Title: Ubiquitin carboxyl-terminal hydrolase (UCHL3) in Gallus gallus

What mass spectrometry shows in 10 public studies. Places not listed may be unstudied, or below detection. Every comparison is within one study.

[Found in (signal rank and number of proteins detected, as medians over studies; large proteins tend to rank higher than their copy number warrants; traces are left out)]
brain  #560 of 6300 (1 study)
skeletal muscle  #310 of 1000 (1 study)
midbrain  #760 of 5800 (1 study)
DT40 cells  #840 of 5100 (2 studies, 660 to 1000)
breast muscle  #490 of 1300 (1 study)
embryonic fibroblasts  #670 of 2300 (1 study)
liver  #810 of 3300 (2 studies, 280 to 1300)
bursa of Fabricius (Gallus gallus with Reticuloendotheliosis virus)  #2700 of 5600 (1 study)

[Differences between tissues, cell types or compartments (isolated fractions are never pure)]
migrasomes (collagen) vs cell body [Gallus gallus embryo cells]: 1.4× lower (n=3)
migrasomes (trypsin) vs cell body [Gallus gallus embryo cells]: 1.5× lower (n=2)